Title: PBL3 – Probable serine/threonine-protein kinase PBL3, Arabidopsis thaliana

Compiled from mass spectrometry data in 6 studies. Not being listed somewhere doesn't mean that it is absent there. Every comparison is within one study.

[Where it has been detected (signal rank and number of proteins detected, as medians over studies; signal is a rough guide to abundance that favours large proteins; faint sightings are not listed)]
* cell suspension culture; rank 2900 of 4800 (1 study)
* whole plant; rank 7100 of 10000 (1 study)

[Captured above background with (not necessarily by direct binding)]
* YFP-RH3 pull-down vs untransformed control, Pst DC3000 hrcC- inoculated, in anti-GFP pull-downs from leaves of adult Arabidopsis thaliana plants inoculated with Pseudomonas syringae pv. tomato DC3000 hrcC-: 5-fold (n=3)
* CASP1-TurboID vs cytosolic TurboID, in streptavidin pull-downs from roots of Arabidopsis thaliana seedlings fed biotin: quantified only in CASP1-TurboID (n=3)
* CASP1-TurboID vs plasma membrane TurboID (SYP122), in streptavidin pull-downs from roots of Arabidopsis thaliana seedlings fed biotin: 18-fold (n=3)

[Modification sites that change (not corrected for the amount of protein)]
* K370 ubiquitination (K-ε-GG) (O49840): dexamethasone (10 µM, 6 h, VND7 induction) vs mock, in VND7-VP16-GR line, in 10-day-old Arabidopsis thaliana seedlings: 2.8-fold higher (n=4)
* S22 phosphorylation (O49840): phosphate vs phosphate-starved, in Arabidopsis thaliana suspension cell cultures: quantified only in starved (n=4)